Title: Caseinolytic mitochondrial matrix peptidase chaperone subunit Xa (clpxa) in Danio rerio

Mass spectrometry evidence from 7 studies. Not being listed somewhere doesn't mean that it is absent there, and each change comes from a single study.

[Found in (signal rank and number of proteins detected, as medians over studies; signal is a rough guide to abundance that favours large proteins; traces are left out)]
- PAC2 cells — no. 2300 of 6400 (1 study)
- larval trunk — no. 2400 of 5700 (1 study)
- embryo — no. 2400 of 5700 (2 studies, 1600 to 3300)
- larva — no. 2800 of 6000 (1 study)
- ventricle — no. 2900 of 5000 (1 study)
- atrium — no. 3600 of 5300 (1 study)
- liver — no. 3600 of 5200 (1 study)